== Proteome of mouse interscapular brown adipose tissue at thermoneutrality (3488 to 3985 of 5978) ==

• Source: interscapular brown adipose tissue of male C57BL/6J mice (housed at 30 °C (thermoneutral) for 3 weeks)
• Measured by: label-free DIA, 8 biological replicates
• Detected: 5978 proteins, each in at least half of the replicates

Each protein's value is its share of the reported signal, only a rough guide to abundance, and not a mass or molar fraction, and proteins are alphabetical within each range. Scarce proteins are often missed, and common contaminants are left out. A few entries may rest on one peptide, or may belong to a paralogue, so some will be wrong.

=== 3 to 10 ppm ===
• Abcc1, Multidrug resistance-associated protein 1
• Abcg2, Broad substrate specificity ATP-binding cassette transporter ABCG2
• Abhd6, Monoacylglycerol lipase ABHD6
• Abi3, ABI gene family member 3
• Ablim2, Actin-binding LIM protein 2
• Adpgk, ADP-dependent glucokinase
• Adrm1, Proteasomal ubiquitin receptor ADRM1
• Aebp1, Adipocyte enhancer-binding protein 1
• Agmo, Alkylglycerol monooxygenase
• Ago2, Protein argonaute-2
• Aif1, Allograft inflammatory factor 1
• Airim, AFG2-interacting ribosome maturation factor
• Ak4, Adenylate kinase 4, mitochondrial
• Akap8, A-kinase anchor protein 8
• Akt1/Akt2, RAC-alpha serine/threonine-protein kinase
• Alkbh3, Alpha-ketoglutarate-dependent dioxygenase alkB homolog 3
• Alkbh7, Alpha-ketoglutarate-dependent dioxygenase alkB homolog 7, mitochondrial
• Anapc2, Anaphase-promoting complex subunit 2
• Angptl4, Angiopoietin-related protein 4
• Ankrd17, Ankyrin repeat domain-containing protein 17
• Ankrd28, Serine/threonine-protein phosphatase 6 regulatory ankyrin repeat subunit A
• Anxa8, Annexin A8
• Ap1g2, AP-1 complex subunit gamma-like 2
• Ap3d1, AP-3 complex subunit delta-1
• Ap3m1, AP-3 complex subunit mu-1
• Apoc4, Apolipoprotein C-IV
• App, Amyloid-beta precursor protein
• Arf6, ADP-ribosylation factor 6
• Arfgap1, ADP-ribosylation factor GTPase-activating protein 1
• Arglu1, Arginine and glutamate-rich protein 1
• Arhgef12, Rho guanine nucleotide exchange factor 12
• Arih1, E3 ubiquitin-protein ligase ARIH1
• Arl15, ADP-ribosylation factor-like protein 15
• Armt1, Damage-control phosphatase ARMT1
• Arxes1/Arxes2, Adipocyte-related X-chromosome expressed sequence 1
• Asap2/Asap1, Arf-GAP with SH3 domain, ANK repeat and PH domain-containing protein 2
• Atg5, Autophagy protein 5
• Atp13a1, Endoplasmic reticulum transmembrane helix translocase
• Atp2b4, Plasma membrane calcium-transporting ATPase 4
• Atp6v0a1, V-type proton ATPase 116 kDa subunit a 1
• Atp9a, Probable phospholipid-transporting ATPase IIA
• Aven, Cell death regulator Aven
• Baiap2, BAR/IMD domain-containing adapter protein 2
• Bcas2, Pre-mRNA-splicing factor SPF27
• Bccip, BRCA2 and CDKN1A-interacting protein
• Bclaf1, Bcl-2-associated transcription factor 1
• Bloc1s4, Biogenesis of lysosome-related organelles complex 1 subunit 4
• Borcs7, BLOC-1-related complex subunit 7
• Brcc3, Lys-63-specific deubiquitinase BRCC36
• Brox, BRO1 domain-containing protein BROX
• Bscl2, Seipin
• Bsdc1, BSD domain-containing protein 1
• Bud31, Protein BUD31 homolog
• C1s1, Complement C1s-1 subcomponent
• C2cd2l, Phospholipid transfer protein C2CD2L
• C8b, Complement component C8 beta chain
• Ca14, Carbonic anhydrase 14
• Cacna2d1, Voltage-dependent calcium channel subunit alpha-2/delta-1
• Cadm3, Cell adhesion molecule 3
• Cask, Peripheral plasma membrane protein CASK
• Casp7, Caspase-7
• Casp9, Caspase-9
• Cbx5, Chromobox protein homolog 5
• Ccar2, Cell cycle and apoptosis regulator protein 2
• Ccdc12, Coiled-coil domain-containing protein 12
• Ccdc167, Coiled-coil domain-containing protein 167
• Ccdc69, Coiled-coil domain-containing protein 69
• Ccdc93, Coiled-coil domain-containing protein 93
• Cd63, CD63 antigen
• Cd68, Macrosialin
• Cd74, H-2 class II histocompatibility antigen gamma chain
• Cdc42bpa/Cdc42bpb, Serine/threonine-protein kinase MRCK alpha
• Cdk11b, Cyclin-dependent kinase 11B
• Cdk6, Cyclin-dependent kinase 6
• Ceacam1, Cell adhesion molecule CEACAM1
• Cebpa, CCAAT/enhancer-binding protein alpha
• Cebpb, CCAAT/enhancer-binding protein beta
• Cfp, Properdin
• Cherp, Calcium homeostasis endoplasmic reticulum protein
• Chmp1a, Charged multivesicular body protein 1a
• Chordc1, Cysteine and histidine-rich domain-containing protein 1
• Ciao1, Probable cytosolic iron-sulfur protein assembly protein CIAO1
• Clasp2, CLIP-associating protein 2
• Clns1a, Methylosome subunit pICln
• Cmc4, Cx9C motif-containing protein 4
• Cnn2, Calponin-2
• Cnot1, CCR4-NOT transcription complex subunit 1
• Cnot10, CCR4-NOT transcription complex subunit 10
• Col12a1, Collagen alpha-1(XII) chain
• Col4a3, Collagen alpha-3(IV) chain
• Colgalt1, Procollagen galactosyltransferase 1
• Commd1, COMM domain-containing protein 1
• Commd10, COMM domain-containing protein 10
• Cox14, Cytochrome c oxidase assembly protein COX14
• Cpox, Oxygen-dependent coproporphyrinogen-III oxidase, mitochondrial
• Creg1, Protein CREG1
• Creld2, Protein disulfide isomerase Creld2
• Crem/Creb1, cAMP-responsive element modulator
• Crisp1, Cysteine-rich secretory protein 1
• Crlf3, Cytokine receptor-like factor 3
• Crls1, Cardiolipin synthase (CMP-forming)
• Csf1r, Macrophage colony-stimulating factor 1 receptor
• Csnk1a1, Casein kinase I isoform alpha
• Csnk2a2, Casein kinase II subunit alpha'
• Csrp3, Cysteine and glycine-rich protein 3
• Cstf3, Cleavage stimulation factor subunit 3
• Ctsh, Pro-cathepsin H
• Ctsl, Procathepsin L
• D17h6s53e, Uncharacterized protein C6orf47 homolog
• D3Ertd751e, UPF0462 protein C4orf33 homolog
• Dbh, Dopamine beta-hydroxylase
• Dcun1d1, DCN1-like protein 1
• Dcxr, L-xylulose reductase
• Dda1, DET1- and DDB1-associated protein 1
• Ddo, D-aspartate oxidase
• Ddx42, ATP-dependent RNA helicase DDX42
• Dennd10, DENN domain-containing protein 10
• Dffa, DNA fragmentation factor subunit alpha
• Diablo, Diablo IAP-binding mitochondrial protein
• Dlgap4, Disks large-associated protein 4
• Dnai4, Dynein axonemal intermediate chain 4
• Dnajb12, DnaJ homolog subfamily B member 12
• Dnajc15, DnaJ homolog subfamily C member 15
• Dnajc3, DnaJ homolog subfamily C member 3
• Dnajc30, DnaJ homolog subfamily C member 30, mitochondrial
• Dnajc5, DnaJ homolog subfamily C member 5
• Dock1, Dedicator of cytokinesis protein 1
• Dtd2, D-aminoacyl-tRNA deacylase 2
• Ear2, Eosinophil cationic protein 2
• Ebf2/Ebf1, Transcription factor COE2
• Eef1akmt1, EEF1A lysine methyltransferase 1
• Efl1, Elongation factor-like GTPase 1
• Egln1, Egl nine homolog 1
• Ehbp1l1, EH domain-binding protein 1-like protein 1
• Ei24, Etoposide-induced protein 2.4
• Eif1ax, Eukaryotic translation initiation factor 1A, X-chromosomal
• Eif2b2, Translation initiation factor eIF2B subunit beta
• Eif2b4, Translation initiation factor eIF2B subunit delta
• Elac2, Zinc phosphodiesterase ELAC protein 2
• Elapor1, Endosome/lysosome-associated apoptosis and autophagy regulator 1
• Elp5, Elongator complex protein 5
• Eml3, Echinoderm microtubule-associated protein-like 3
• Endod1, Endonuclease domain-containing 1 protein
• Enpp5, Ectonucleotide pyrophosphatase/phosphodiesterase family member 5
• Erbin, Erbin
• Erc1, ELKS/Rab6-interacting/CAST family member 1
• Exoc5, Exocyst complex component 5
• Exoc6b, Exocyst complex component 6B
• Exoc7, Exocyst complex component 7
• Exosc6, Exosome complex component MTR3
• Exosc8, Exosome complex component RRP43
• Faf1, FAS-associated factor 1
• Fblim1, Filamin-binding LIM protein 1
• Fbxo6, F-box only protein 6
• Fcer1g, High affinity immunoglobulin epsilon receptor subunit gamma
• Fgf1, Fibroblast growth factor 1
• Fgfr1op2, FGFR1 oncogene partner 2 homolog
• Fhod1, FH1/FH2 domain-containing protein 1
• Fkbp15, FK506-binding protein 15
• Flii, Protein flightless-1 homolog
• Fmod, Fibromodulin
• Fnbp1l, Formin-binding protein 1-like
• Fto, Alpha-ketoglutarate-dependent dioxygenase FTO
• Fuca1, Tissue alpha-L-fucosidase
• Fxyd6, FXYD domain-containing ion transport regulator 6
• Fyco1, FYVE and coiled-coil domain-containing protein 1
• Gak, Cyclin-G-associated kinase
• Galnt2, Polypeptide N-acetylgalactosaminyltransferase 2
• Gas1, Growth arrest-specific protein 1
• Gbp5, Guanylate-binding protein 5
• Gbp7, Guanylate-binding protein 7
• Gfpt1/Gfpt2, Glutamine--fructose-6-phosphate aminotransferase [isomerizing] 1
• Ggh, Gamma-glutamyl hydrolase
• Gid8, Glucose-induced degradation protein 8 homolog
• Gigyf2, GRB10-interacting GYF protein 2
• Gls, Glutaminase kidney isoform, mitochondrial
• Gmds, GDP-mannose 4,6 dehydratase
• Gmppa, Mannose-1-phosphate guanylyltransferase regulatory subunit alpha
• Gng10, Guanine nucleotide-binding protein G(I)/G(S)/G(O) subunit gamma-10
• Gnpda1, Glucosamine-6-phosphate deaminase 1
• Golga4, Golgin subfamily A member 4
• Golga7, Golgin subfamily A member 7
• Gosr2, Golgi SNAP receptor complex member 2
• Gpat3, Glycerol-3-phosphate acyltransferase 3
• Gpm6a, Neuronal membrane glycoprotein M6-a
• Gpsm3, G-protein-signaling modulator 3
• Grk3/Grk2, G protein-coupled receptor kinase 3
• Grwd1, Glutamate-rich WD repeat-containing protein 1
• Gtf2f2, General transcription factor IIF subunit 2
• Gusb, Beta-glucuronidase
• Gvin1, Interferon-induced very large GTPase 1
• H2-Aa, H-2 class II histocompatibility antigen, A-B alpha chain
• Hacl1, 2-hydroxyacyl-CoA lyase 1
• Hbb-b2, Hemoglobin subunit beta-2
• Hbp1, HMG box-containing protein 1
• Hdgfl2, Hepatoma-derived growth factor-related protein 2
• Hectd3, E3 ubiquitin-protein ligase HECTD3
• Hexim1, Protein HEXIM1
• Hmga1, High mobility group protein HMG-I/HMG-Y
• Hmgcs1, Hydroxymethylglutaryl-CoA synthase, cytoplasmic
• Hmox1, Heme oxygenase 1
• Hnrnpll, Heterogeneous nuclear ribonucleoprotein L-like
• Hpdl, 4-hydroxyphenylpyruvate dioxygenase-like protein
• Hs1bp3, HCLS1-binding protein 3
• Hspa13, Heat shock 70 kDa protein 13
• Hycc2, Hyccin 2
• Ier3ip1, Immediate early response 3-interacting protein 1
• Ifit3, Interferon-induced protein with tetratricopeptide repeats 3
• Ifitm3, Interferon-induced transmembrane protein 3
• Igfals, Insulin-like growth factor-binding protein complex acid labile subunit
• Igfbp7, Insulin-like growth factor-binding protein 7
• Igkv12-41, Immunoglobulin kappa chain variable 12-41
• Igtp, Immunity-related GTPase family M protein 3
• Iigp1, Interferon-inducible GTPase 1
• Ikbkg, NF-kappa-B essential modulator
• Immp1l, Mitochondrial inner membrane protease subunit 1
• Immp2l, Mitochondrial inner membrane protease subunit 2
• Inf2, Inverted formin-2
• Inppl1, Phosphatidylinositol 3,4,5-trisphosphate 5-phosphatase 2
• Insr, Insulin receptor
• Ints3, Integrator complex subunit 3
• Iqgap2/Iqgap1, Ras GTPase-activating-like protein IQGAP2
• Irgm1, Immunity-related GTPase family M protein 1
• Itfg1, T-cell immunomodulatory protein
• Itga5, Integrin alpha-5
• Itgam, Integrin alpha-M
• Itgav, Integrin alpha-V
• Itgb3, Integrin beta-3
• Jam3, Junctional adhesion molecule C
• Kbtbd11, Kelch repeat and BTB domain-containing protein 11
• Kcmf1, E3 ubiquitin-protein ligase KCMF1
• Kif1c/Kif1b, Kinesin-like protein KIF1C
• Klc4, Kinesin light chain 4
• Klhl41, Kelch-like protein 41
• Lamtor4, Ragulator complex protein LAMTOR4
• Larp4b, La-related protein 4B
• Lcat, Phosphatidylcholine-sterol acyltransferase
• Ldlr, Low-density lipoprotein receptor
• Lgals9, Galectin-9
• Lgalsl, Galectin-related protein
• Limd1, LIM domain-containing protein 1
• Llgl1, Lethal(2) giant larvae protein homolog 1
• Lmf2, Lipase maturation factor 2
• Lrrk2, Leucine-rich repeat serine/threonine-protein kinase 2
• Lss, Lanosterol synthase
• Ly6a, Lymphocyte antigen 6A-2/6E-1
• Lyz2, Lysozyme C-2
• Malsu1, Mitochondrial assembly of ribosomal large subunit protein 1
• Mapk9, Mitogen-activated protein kinase 9
• Mapre2, Microtubule-associated protein RP/EB family member 2
• Mars2, Methionine--tRNA ligase, mitochondrial
• Mea1, Male-enhanced antigen 1
• Med10, Mediator of RNA polymerase II transcription subunit 10
• Mical3, [F-actin]-monooxygenase MICAL3
• Mief1, Mitochondrial dynamics protein MID51
• Mkrn2, E3 ubiquitin-protein ligase makorin-2
• Mrpl35, Large ribosomal subunit protein bL35m
• Mrpl48, Large ribosomal subunit protein mL48
• Mrpl51, Large ribosomal subunit protein mL51
• Mrs2, Magnesium transporter MRS2 homolog, mitochondrial
• Mrtfb, Myocardin-related transcription factor B
• Mthfs, 5-formyltetrahydrofolate cyclo-ligase
• Mtm1, Myotubularin
• Mtrex, Exosome RNA helicase MTR4
• Mtrf1l, Peptide chain release factor 1-like, mitochondrial
• Mtss1, Protein MTSS 1
• Mturn, Maturin
• Myo1b, Unconventional myosin-Ib
• Naa25, N-alpha-acetyltransferase 25, NatB auxiliary subunit
• Napsa, Napsin-A
• Ncald, Neurocalcin-delta
• Nck2, Cytoplasmic protein NCK2
• Ndel1, Nuclear distribution protein nudE-like 1
• Ndufaf6, NADH dehydrogenase (ubiquinone) complex I, assembly factor 6
• Nfia, Nuclear factor 1 A-type
• Nfix, Nuclear factor 1 X-type
• Nfyc, Nuclear transcription factor Y subunit gamma
• Ngly1, Peptide-N(4)-(N-acetyl-beta-glucosaminyl)asparagine amidase
• Nhp2, H/ACA ribonucleoprotein complex subunit 2
• Nkrf, NF-kappa-B-repressing factor
• Nop58, Nucleolar protein 58
• Nr3c1, Glucocorticoid receptor
• Nrdc, Nardilysin
• Nrf1, Nuclear respiratory factor 1
• Nrp2, Neuropilin-2
• Ntmt1, N-terminal Xaa-Pro-Lys N-methyltransferase 1
• Nub1, NEDD8 ultimate buster 1
• Nubp2, Cytosolic Fe-S cluster assembly factor NUBP2
• Nudcd3, NudC domain-containing protein 3
• Nup155, Nuclear pore complex protein Nup155
• Obscn, Obscurin
• Ogfr, Opioid growth factor receptor
• Osbp, Oxysterol-binding protein 1
• Osbpl1a, Oxysterol-binding protein-related protein 1
• Ostc, Oligosaccharyltransferase complex subunit OSTC
• Otud4, OTU domain-containing protein 4
• P01680, Ig kappa chain V-IV region S107B
• Padi2, Protein-arginine deiminase type-2
• Paf1, RNA polymerase II-associated factor 1 homolog
• Pals1, Protein PALS1
• Pank4, 4'-phosphopantetheine phosphatase
• Papln, Papilin
• Papss2, Bifunctional 3'-phosphoadenosine 5'-phosphosulfate synthase 2
• Parp3, Protein mono-ADP-ribosyltransferase PARP3
• Pde2a, cGMP-dependent 3',5'-cyclic phosphodiesterase
• Pde4d, 3',5'-cyclic-AMP phosphodiesterase 4D
• Pdf, Peptide deformylase, mitochondrial
• Pdgfrb, Platelet-derived growth factor receptor beta
• Pdp1, [Pyruvate dehydrogenase [acetyl-transferring]]-phosphatase 1, mitochondrial
• Pex11a, Peroxisomal membrane protein 11A
• Pgm3, Phosphoacetylglucosamine mutase
• Pi16, Peptidase inhibitor 16
• Pi4k2a, Phosphatidylinositol 4-kinase type 2-alpha
• Pih1d1, PIH1 domain-containing protein 1
• Pip4k2a/Pip4k2b, Phosphatidylinositol 5-phosphate 4-kinase type-2 alpha
• Pitpnm1, Membrane-associated phosphatidylinositol transfer protein 1
• Pkp4, Plakophilin-4
• Plcg1, 1-phosphatidylinositol 4,5-bisphosphate phosphodiesterase gamma-1
• Plch1, 1-phosphatidylinositol 4,5-bisphosphate phosphodiesterase eta-1
• Plin5, Perilipin-5
• Plp1, Myelin proteolipid protein
• Plvap, Plasmalemma vesicle-associated protein
• Pml, Protein PML
• Pnn, Pinin
• Pofut2, GDP-fucose protein O-fucosyltransferase 2
• Polg2, DNA polymerase subunit gamma-2
• Polr2d, DNA-directed RNA polymerase II subunit RPB4
• Polr2e, DNA-directed RNA polymerases I, II, and III subunit RPABC1
• Ppat, Amidophosphoribosyltransferase
• Ppfibp1, Liprin-beta-1
• Ppfibp2/Ppfibp1, Liprin-beta-2
• Ppih, Peptidyl-prolyl cis-trans isomerase H
• Ppip5k1, Inositol hexakisphosphate and diphosphoinositol-pentakisphosphate kinase 1
• Ppp1r14a, Protein phosphatase 1 regulatory subunit 14A
• Ppp1r18, Phostensin
• Ppp1r1a, Protein phosphatase 1 regulatory subunit 1A
• Ppp1r8, Nuclear inhibitor of protein phosphatase 1
• Ppp2r2d, Serine/threonine-protein phosphatase 2A 55 kDa regulatory subunit B delta isoform
• Ppp4c, Serine/threonine-protein phosphatase 4 catalytic subunit
• Ppp4r3a, Serine/threonine-protein phosphatase 4 regulatory subunit 3A
• Ppt2, Lysosomal thioesterase PPT2
• Prkab2, 5'-AMP-activated protein kinase subunit beta-2
• Prkce, Protein kinase C epsilon type
• Prnp, Major prion protein
• Prrc2a, Protein PRRC2A
• Psat1, Phosphoserine aminotransferase
• Psmd10, 26S proteasome non-ATPase regulatory subunit 10
• Psme4, Proteasome activator complex subunit 4
• Psmg1, Proteasome assembly chaperone 1
• Ptpra, Receptor-type tyrosine-protein phosphatase alpha
• Ptprd, Receptor-type tyrosine-protein phosphatase delta
• Pum2, Pumilio homolog 2
• Pus1, Pseudouridylate synthase 1 homolog
• Pus10, tRNA pseudouridine synthase Pus10
• Pxdn, Peroxidasin homolog
• Pxmp2, Peroxisomal membrane protein 2
• Q0VG49, Uncharacterized protein C15orf61 homolog
• Q5EBG8, Uncharacterized protein C1orf50 homolog
• Q8K1L6, Uncharacterized protein C16orf74 homolog
• Q91WE4, UPF0729 protein C18orf32 homolog
• Q9CYI0, Protein Njmu-R1
• Rab13, Ras-related protein Rab-13
• Rab3gap2, Rab3 GTPase-activating protein non-catalytic subunit
• Rabep1, Rab GTPase-binding effector protein 1
• Rabep2, Rab GTPase-binding effector protein 2
• Rac2, Ras-related C3 botulinum toxin substrate 2
• Rad21, Double-strand-break repair protein rad21 homolog
• Rae1, mRNA export factor
• Rap2a, Ras-related protein Rap-2a
• Rbck1, RanBP-type and C3HC4-type zinc finger-containing protein 1
• Rbm12, RNA-binding protein 12
• Rbm17, Splicing factor 45
• Rbm42, RNA-binding protein 42
• Rbm5, RNA-binding protein 5
• Reep6, Receptor expression-enhancing protein 6
• Retn, Resistin
• Retsat, All-trans-retinol 13,14-reductase
• Rnf123, E3 ubiquitin-protein ligase RNF123
• Rnf185, E3 ubiquitin-protein ligase RNF185
• Rnmt, mRNA cap guanine-N(7) methyltransferase
• Rnps1, RNA-binding protein with serine-rich domain 1
• Rock1, Rho-associated protein kinase 1
• Rpa2, Replication protein A 32 kDa subunit
• Rpl37a, Large ribosomal subunit protein eL43
• Rps6ka5, Ribosomal protein S6 kinase alpha-5
• RtcA, RNA 3'-terminal phosphate cyclase
• Rufy1, RUN and FYVE domain-containing protein 1
• Rufy3, Protein RUFY3
• S100a8, Protein S100-A8
• Sacs, Sacsin
• Saraf, Store-operated calcium entry-associated regulatory factor
• Sart1, U4/U6.U5 tri-snRNP-associated protein 1
• Sart3, Spliceosome associated factor 3, U4/U6 recycling protein
• Scoc, Short coiled-coil protein
• Scrn1, Secernin-1
• Scyl2, SCY1-like protein 2
• Sdc4, Syndecan-4
• Sdf2, Stromal cell-derived factor 2
• Sdf4, 45 kDa calcium-binding protein
• Sdhaf1, Succinate dehydrogenase assembly factor 1, mitochondrial
• Serac1, Protein SERAC1
• Serinc3, Serine incorporator 3
• Setd7, Histone-lysine N-methyltransferase SETD7
• Sfxn2, Sideroflexin-2
• Sh3yl1, SH3 domain-containing YSC84-like protein 1
• Sik2, Serine/threonine-protein kinase SIK2
• Slc25a24, Mitochondrial adenyl nucleotide antiporter SLC25A24
• Slc29a1, Equilibrative nucleoside transporter 1
• Slc30a1, Proton-coupled zinc antiporter SLC30A1
• Slc35b2, Adenosine 3'-phospho 5'-phosphosulfate transporter 1
• Slc44a1, Choline transporter-like protein 1
• Slc6a2, Sodium-dependent noradrenaline transporter
• Smad5, Mothers against decapentaplegic homolog 5
• Smarca2, SWI/SNF-related matrix-associated actin-dependent regulator of chromatin subfamily A member 2
• Smarca5, SWI/SNF-related matrix-associated actin-dependent regulator of chromatin subfamily A member 5
• Smim8, Small integral membrane protein 8
• Smug1, Single-strand selective monofunctional uracil DNA glycosylase
• Snapin, SNARE-associated protein Snapin
• Snx18, Sorting nexin-18
• Sowahc, Ankyrin repeat domain-containing protein SOWAHC
• Spg21, Maspardin
• Spryd7, SPRY domain-containing protein 7
• Srgap2, SLIT-ROBO Rho GTPase-activating protein 2
• Srp14, Signal recognition particle 14 kDa protein
• Srp9, Signal recognition particle 9 kDa protein
• Srpra, Signal recognition particle receptor subunit alpha
• Srxn1, Sulfiredoxin-1
• Ssr3, Translocon-associated protein subunit gamma
• Stag2/Stag1, Cohesin subunit SA-2
• Stbd1, Starch-binding domain-containing protein 1
• Steap3, Metalloreductase STEAP3
• Stk10, Serine/threonine-protein kinase 10
• Stx2, Syntaxin-2
• Stxbp6, Syntaxin-binding protein 6
• Sun1, SUN domain-containing protein 1
• Supt4h1a/Supt4h1b, Transcription elongation factor SPT4-A
• Supt6h, Transcription elongation factor SPT6
• Surf4, Surfeit locus protein 4
• Swi5, DNA repair protein SWI5 homolog
• Synpo, Synaptopodin
• Tatdn3, Putative deoxyribonuclease TATDN3
• Tbc1d15, TBC1 domain family member 15
• Tbc1d17, TBC1 domain family member 17
• Tbc1d5, TBC1 domain family member 5
• Tbc1d9b, TBC1 domain family member 9B
• Tecpr1, Tectonin beta-propeller repeat-containing protein 1
• Tex264, Testis-expressed protein 264 homolog
• Tfb1m, Dimethyladenosine transferase 1, mitochondrial
• Thoc1, THO complex subunit 1
• Thoc3, THO complex subunit 3
• Thtpa, Thiamine-triphosphatase
• Tlcd1, TLC domain-containing protein 1
• Tmem120a, Transmembrane protein 120A
• Tmem120b, Transmembrane protein 120B
• Tmem167a, Protein kish-A
• Tnfaip8, Tumor necrosis factor alpha-induced protein 8
• Tor3a, Torsin-3A
• Tpmt, Thiopurine S-methyltransferase
• Trappc12, Trafficking protein particle complex subunit 12
• Trim72, Tripartite motif-containing protein 72
• Trmt5, tRNA (guanine(37)-N(1))-methyltransferase
• Tsnax, Translin-associated protein X
• Tspan15, Tetraspanin-15
• Tspan4, Tetraspanin-4
• Tspan9, Tetraspanin-9
• Tubb2b, Tubulin beta-2B chain
• Uap1, UDP-N-acetylhexosamine pyrophosphorylase
• Ube2f, NEDD8-conjugating enzyme UBE2F
• Ube2j1, Ubiquitin-conjugating enzyme E2 J1
• Ube2o, (E3-independent) E2 ubiquitin-conjugating enzyme UBE2O
• Ube2v2, Ubiquitin-conjugating enzyme E2 variant 2
• Ubfd1, Ubiquitin domain-containing protein UBFD1
• Ubl3, Ubiquitin-like protein 3
• Ubxn7, UBX domain-containing protein 7
• Unc119b, Protein unc-119 homolog B
• Uqcc5, Ubiquinol-cytochrome c reductase complex assembly factor 5
• Use1, Vesicle transport protein USE1
• Vac14, Protein VAC14 homolog
• Vamp5, Vesicle-associated membrane protein 5
• Vat1l, Synaptic vesicle membrane protein VAT-1 homolog-like
• Vcan, Versican core protein
• Vps37a, Vacuolar protein sorting-associated protein 37A
• Vps37c, Vacuolar protein sorting-associated protein 37C
• Vrk1, Serine/threonine-protein kinase VRK1
• Vsir, V-type immunoglobulin domain-containing suppressor of T-cell activation
• Washc1, WASH complex subunit 1
• Washc3, WASH complex subunit 3
• Wbp11, WW domain-binding protein 11
• Wdr37, WD repeat-containing protein 37
• Wipi2, WD repeat domain phosphoinositide-interacting protein 2
• Xrn2, 5'-3' exoribonuclease 2
• Yy1, Transcriptional repressor protein YY1
• Zbed3, Zinc finger BED domain-containing protein 3
• Zfr, Zinc finger RNA-binding protein
• Zfyve16, Zinc finger FYVE domain-containing protein 16
• Zmpste24, CAAX prenyl protease 1 homolog
• Znf326, DBIRD complex subunit ZNF326
• Zzef1, Zinc finger ZZ-type and EF-hand domain-containing protein 1